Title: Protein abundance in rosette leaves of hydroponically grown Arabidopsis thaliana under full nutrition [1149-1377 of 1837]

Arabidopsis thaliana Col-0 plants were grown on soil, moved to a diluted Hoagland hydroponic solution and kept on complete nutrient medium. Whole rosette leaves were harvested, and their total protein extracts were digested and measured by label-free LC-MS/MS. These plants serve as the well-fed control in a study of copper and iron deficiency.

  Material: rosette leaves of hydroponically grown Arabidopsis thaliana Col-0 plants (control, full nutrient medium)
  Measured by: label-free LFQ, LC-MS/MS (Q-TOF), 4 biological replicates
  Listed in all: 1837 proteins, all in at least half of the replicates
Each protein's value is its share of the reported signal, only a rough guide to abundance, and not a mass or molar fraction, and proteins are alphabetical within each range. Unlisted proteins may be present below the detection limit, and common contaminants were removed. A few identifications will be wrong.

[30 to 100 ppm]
gene name,protein name
ABCF1,ABC transporter F family member 1
ACLA-1,ATP-citrate synthase alpha chain protein 1
ADF2,Actin-depolymerizing factor 2
AED1,Aspartyl protease AED1
AGAL3,Alpha-galactosidase 3
AGP31,Non-classical arabinogalactan protein 31
AHA11/AHA4,"ATPase 11, plasma membrane-type"
AHA2,"ATPase 2, plasma membrane-type"
AIM1,Peroxisomal fatty acid beta-oxidation multifunctional protein AIM1
ALDH6B2,"Methylmalonate-semialdehyde dehydrogenase [acylating], mitochondrial"
AMI1,Amidase 1
APE1,
APP1,Aminopeptidase P1
APP2,Aminopeptidase P2
APT3,Adenine phosphoribosyltransferase 3
ARD3/ARD2,Acireductone dioxygenase 3
ASD1,Alpha-L-arabinofuranosidase 1
At1g01170,At1g01170
At1g04040,At1g04040/F21M11_2
At1g07080,At1g07080/F10K1_15
At1g07440,Tropinone reductase homolog At1g07440
At1g23130,At1g23130/T26J12_10
At1g27090,Glycine-rich protein
At1g29470,Probable methyltransferase PMT24
At1g32220,"Uncharacterized protein At1g32220, chloroplastic"
At1g33040,Nascent polypeptide-associated complex subunit alpha-like protein 5
At1g52740,Probable histone H2A variant 3
At1g60000,AT1G60000 protein
At1g62640,"Beta-ketoacyl-[acyl-carrier-protein] synthase III, chloroplastic"
At1g72165/T9N14_2,"MICOS complex subunit, putative (DUF543)"
At1g73230,Nascent polypeptide-associated complex subunit beta
At1g77060,"Carboxyvinyl-carboxyphosphonate phosphorylmutase, chloroplastic"
At2g03510,Expressed protein
At2g14610,Pathogenesis-related protein 1
At2g21160,Translocon-associated protein subunit alpha
At2g26340,DUF7880 domain-containing protein
At2g29340,Tropinone reductase homolog At2g29340
At2g30695,peptidylprolyl isomerase
At2g31390,Probable fructokinase-1
At2g33255,Haloacid dehalogenase-like hydrolase domain-containing protein At2g33255
At2g35010,"Thioredoxin O1, mitochondrial"
At2g35810,Ureidoglycolate hydrolase
At2g35830,At2g35830/F11F19.26
At2g36145,Expressed protein
At2g36580,Pyruvate kinase
At2g43945,Cysteine sulfinate desulfinase/cysteine desulfurase and related enzymes
At2g45060,Alanine-tRNA ligase
At2g45300,"3-phosphoshikimate 1-carboxyvinyltransferase, chloroplastic"
At2g47710,Adenine nucleotide alpha hydrolases-like superfamily protein
At3g02770,Putative 4-hydroxy-4-methyl-2-oxoglutarate aldolase 1
At3g02880,Probable inactive receptor kinase At3g02880
At3g04600,"Tryptophan--tRNA ligase, cytoplasmic"
At3g13860,"Chaperonin CPN60-like 2, mitochondrial"
At3g57050,"Cystathionine beta-lyase, chloroplastic"
At3g61260,Uncharacterized protein At3g61260
At4g00165,Putative lipid-binding protein At4g00165
At4g13200,"Uncharacterized protein At4g13200, chloroplastic"
At4g13360,"3-hydroxyisobutyryl-CoA hydrolase-like protein 3, mitochondrial"
At4g17560,Large ribosomal subunit protein bL19cz
At4g24930,"Thylakoid lumenal 17.9 kDa protein, chloroplastic"
At4g30010,AT4g30010/F6G3_40
At4g36150,ADP-ribosyl cyclase/cyclic ADP-ribose hydrolase
At4g36195,Prolyl carboxypeptidase like protein
At5g10920,"Argininosuccinate lyase, chloroplastic"
At5g14030,Translocon-associated protein subunit beta
At5g16400,"Thioredoxin F2, chloroplastic"
At5g17530,"phosphoglucomutase (alpha-D-glucose-1,6-bisphosphate-dependent)"
At5g19860,At5g19860
At5g26710,"Glutamate--tRNA ligase, cytoplasmic"
At5g42100,"Glucan endo-1,3-beta-glucosidase 10"
At5g52970,"Thylakoid lumenal 15.0 kDa protein 2, chloroplastic"
At5g53140,Probable protein phosphatase 2C 76
At5g53850,Probable bifunctional methylthioribulose-1-phosphate dehydratase/enolase-phosphatase E1
At5g56260,Putative 4-hydroxy-4-methyl-2-oxoglutarate aldolase 3
At5g64460,Phosphoglycerate mutase-like protein 1
BAM2,"Beta-amylase 2, chloroplastic"
BFRUCT3,"Acid beta-fructofuranosidase 3, vacuolar"
BLP1,Is a member of the PF|00364 Biotin-requiring enzymes family
BLP3,AT3g56130/F18O21_90
BSK1,Serine/threonine-protein kinase BSK1
CAO,"Signal recognition particle 43 kDa protein, chloroplastic"
CCD4,"Probable carotenoid cleavage dioxygenase 4, chloroplastic"
CGLD11,Uncharacterized protein
CGR2,Probable pectin methylesterase CGR2
CGS1,"Cystathionine gamma-synthase 1, chloroplastic"
CJD1,"Protein CHLOROPLAST J-LIKE DOMAIN 1, chloroplastic"
CLH1,Chlorophyllase-1
CPFTSY,"Cell division protein FtsY homolog, chloroplastic"
CPK3,Calcium-dependent protein kinase 3
CRR41,"Protein CHLORORESPIRATORY REDUCTION 41, chloroplastic"
CYCLASE1,Cyclase-like protein 1
CYP706A2,Cytochrome P450 - like protein
CYSD1/DES1/CYSD2,Bifunctional L-3-cyanoalanine synthase/cysteine synthase D1
DAPB1/DAPB2,"4-hydroxy-tetrahydrodipicolinate reductase 1, chloroplastic"
DCD,"Bifunctional D-cysteine desulfhydrase/1-aminocyclopropane-1-carboxylate deaminase, mitochondrial"
DDI1,Protein DNA-DAMAGE INDUCIBLE 1
DHAR2,Glutathione S-transferase DHAR2
DRP2B,Dynamin-2B
DRT102,DNA damage-repair/toleration protein DRT102
DSP4,"Phosphoglucan phosphatase DSP4, chloroplastic"
EDD1,"Glycine--tRNA ligase, chloroplastic/mitochondrial 2"
EIF4A3,Eukaryotic initiation factor 4A-III homolog
ERD14,Dehydrin ERD14
ERF1-2/ERF1-3,Eukaryotic peptide chain release factor subunit 1-2
F13G24.260,Furry
F15G16.210,Eukaryotic aspartyl protease family protein
F18E5.200,AT4g21580/F18E5_200
F22O6_120,At3g52500
F24G16.250,"Nucleic acid-binding, OB-fold-like protein"
F7F23.11,GrpE protein homolog
FAH,Fumarylacetoacetase
FAHD1/FAHD2,"Oxaloacetate tautomerase FAHD1, mitochondrial"
FAP1,Fatty-acid-binding protein 1
FBX5,Protein ARABIDILLO 1
FER1,"Ferritin-1, chloroplastic"
FKBP17-2,"Peptidyl-prolyl cis-trans isomerase FKBP17-2, chloroplastic"
FLA9,Fasciclin-like arabinogalactan protein 9
FLR1,Leucine-rich repeat protein FLOR 1
FUM2,Fumarate hydratase 2
GATC,"Glutamyl-tRNA(Gln) amidotransferase subunit C, chloroplastic/mitochondrial"
GC1,"Epimerase family protein SDR39U1 homolog, chloroplastic"
GDH1,Glutamate dehydrogenase 1
GDH2,Glutamate dehydrogenase 2
GGPPS1,"Heterodimeric geranylgeranyl pyrophosphate synthase large subunit 1, chloroplastic"
GLX2-2,Hydroxyacylglutathione hydrolase cytoplasmic
GLXI-LIKE,At5g57040
GLY3,"Persulfide dioxygenase ETHE1 homolog, mitochondrial"
GRXC4,Glutaredoxin-C4
GSL-OH,Probable 2-oxoacid dependent dioxygenase
GSTU17,Glutathione S-transferase U17
HACL,2-hydroxyacyl-CoA lyase
HAT,Zinc finger BED domain-containing protein DAYSLEEPER
HCF173,"Protein HIGH CHLOROPHYLL FLUORESCENCE PHENOTYPE 173, chloroplastic"
HEXO1,Beta-hexosaminidase 1
HISN4,"Imidazole glycerol phosphate synthase hisHF, chloroplastic"
HSK,Homoserine kinase
HSP70-14,Heat shock 70 kDa protein 14
HXK1,Hexokinase-1
IAR4,"Pyruvate dehydrogenase E1 component subunit alpha-2, mitochondrial"
IBI1,"Aspartate--tRNA ligase 2, cytoplasmic"
IDH6,"Isocitrate dehydrogenase [NAD] catalytic subunit 6, mitochondrial"
IGPS,"Indole-3-glycerol phosphate synthase, chloroplastic"
IPS1/IPS3,Inositol-3-phosphate synthase isozyme 1
ISPF,"2-C-methyl-D-erythritol 2,4-cyclodiphosphate synthase, chloroplastic"
JAL23,Jacalin-related lectin 23
KEA1,"K(+) efflux antiporter 1, chloroplastic"
KJC1,ADP-glucose pyrophosphorylase family protein
LEC,Lectin-like protein LEC
LGALDH,L-galactose dehydrogenase
LTPG6,Non-specific lipid transfer protein GPI-anchored 6
LYM2,LysM domain-containing GPI-anchored protein 2
MBD10,Methyl-CpG-binding domain-containing protein 10
MDB19.5,Alpha/beta-Hydrolases superfamily protein
MEC18.18,Aha1 domain-containing protein
MIF21.11,indole-3-glycerol-phosphate synthase
MORC3,Protein MICRORCHIDIA 3
MRH10.6,Gb|AAD20086.1
NAD-ME1,"NAD-dependent malic enzyme 1, mitochondrial"
ndhH,"NAD(P)H-quinone oxidoreductase subunit H, chloroplastic"
ndhK,"NAD(P)H-quinone oxidoreductase subunit K, chloroplastic"
ndhM,"NAD(P)H-quinone oxidoreductase subunit M, chloroplastic"
NUDT26,"Nudix hydrolase 26, chloroplastic"
ORP3C,Oxysterol-binding protein-related protein 3C
OVA3,"Glutamate--tRNA ligase, chloroplastic/mitochondrial"
PAP12,"Probable plastid-lipid-associated protein 12, chloroplastic"
PAP9,"Probable plastid-lipid-associated protein 9, chloroplastic"
PAT1,"Anthranilate phosphoribosyltransferase, chloroplastic"
PBD2/PBD1,Proteasome subunit beta type-2-B
PCK1,Phosphoenolpyruvate carboxykinase (ATP) 1
PDH-E1 BETA/E1-BETA-2,"Pyruvate dehydrogenase E1 component subunit beta-2, chloroplastic"
PFP-BETA1,Pyrophosphate--fructose 6-phosphate 1-phosphotransferase subunit beta 1
PIP1-2/PIP1-3/PIP1-1,Aquaporin PIP1-2
PK,Pyridoxal kinase
PLAT2,PLAT domain-containing protein 2
PMD2,Peroxisomal and mitochondrial division factor 2
PNSB2,"Photosynthetic NDH subunit of subcomplex B 2, chloroplastic"
PPA2,Soluble inorganic pyrophosphatase 2
PRFB1,"Peptide chain release factor PrfB1, chloroplastic"
PRP39,
PSA3,"Photosystem I assembly factor PSA3, chloroplastic"
PSAK,"Photosystem I reaction center subunit psaK, chloroplastic"
PUR5,"Phosphoribosylformylglycinamidine cyclo-ligase, chloroplastic"
PURA1,Transcription factor Pur-alpha 1
PYD1,"Dihydropyrimidine dehydrogenase (NADP(+)), chloroplastic"
RABA1B/RABA2A,Ras-related protein RABA1b
RANBP1B,Ran-binding protein 1 homolog b
RAT5/At4g27230/At1g51060/…,Histone H2A.6
RBP45B,Polyadenylate-binding protein RBP45B
REC1,Protein REDUCED CHLOROPLAST COVERAGE 1
RH11/RH52,DEAD-box ATP-dependent RNA helicase 11
RH38,DEAD-box ATP-dependent RNA helicase 38
RHD3,Protein ROOT HAIR DEFECTIVE 3
RNJ,Ribonuclease J
rpl20,Large ribosomal subunit protein bL20c
RPL24B/RPL24A,Large ribosomal subunit protein eL24y
RPN3A/RPN3B,26S proteasome non-ATPase regulatory subunit 3 homolog A
RPN6,26S proteasome non-ATPase regulatory subunit 11 homolog
rps14,Small ribosomal subunit protein uS14c
rps18,Small ribosomal subunit protein bS18c
RPS20B,Small ribosomal subunit protein uS10y
RPS3C,Small ribosomal subunit protein uS3x
rps8,Small ribosomal subunit protein uS8c
RPT6A/RPT6B,26S proteasome regulatory subunit 8 homolog A
SAMC1,"S-adenosylmethionine carrier 1, chloroplastic/mitochondrial"
SBE2.2,"1,4-alpha-glucan-branching enzyme 2-2, chloroplastic/amyloplastic"
SCPL35,Serine carboxypeptidase-like 35
SCPL49,Serine carboxypeptidase-like 49
SEH,soluble epoxide hydrolase
SELO,Selenoprotein O
SHM2,"Serine hydroxymethyltransferase 2, mitochondrial"
SOUL-1,SOUL heme-binding family protein
SOX,Sulfite oxidase
SPS1,Sucrose-phosphate synthase 1
STR2,Thiosulfate/3-mercaptopyruvate sulfurtransferase 2
SUFE1,"SufE-like protein 1, chloroplastic/mitochondrial"
SVB,At1g56580/F25P12_18
T19K24.17,Molybdenum cofactor sulfurase family protein
TOL1,TOM1-like protein 1
TRX5,Thioredoxin H5
UBC10/UBC9/UBC8/…,Ubiquitin-conjugating enzyme E2 10
UGD3,UDP-glucose 6-dehydrogenase 3
UGT73C5/UGT73C6,UDP-glycosyltransferase 73C5
UGT74B1,UDP-glycosyltransferase 74B1
UGT88A1,UDP-glycosyltransferase 88A1
UGT89C1,Flavonol 7-O-rhamnosyltransferase
VHA-G2,V-type proton ATPase subunit G2
WPP1,WPP domain-containing protein 1
ZEP,"Zeaxanthin epoxidase, chloroplastic"
ZW9,At1g58270/F19C14_8